Title: Equus caballus DNAJA2 (DnaJ heat shock protein family (Hsp40) member A2)

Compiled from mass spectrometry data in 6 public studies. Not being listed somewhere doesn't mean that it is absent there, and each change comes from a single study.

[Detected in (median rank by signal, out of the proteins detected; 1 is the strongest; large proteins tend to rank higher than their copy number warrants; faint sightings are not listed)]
right ventricle	no. 830 of 4600 (1 study)
left ventricle	no. 1000 of 3600 (2 studies, 750 to 1300)
myofibroblasts	no. 1000 of 3200 (1 study)
right atrium	no. 1200 of 3900 (2 studies, 880 to 1500)
articular cartilage	no. 1300 of 3000 (1 study)
left atrium	no. 1500 of 3100 (3 studies, 800 to 1500)
superficial digital flexor tendon	no. 2000 of 4600 (1 study)
deep digital flexor tendon	no. 2100 of 3900 (1 study)
common digital extensor tendon	no. 2200 of 3800 (1 study)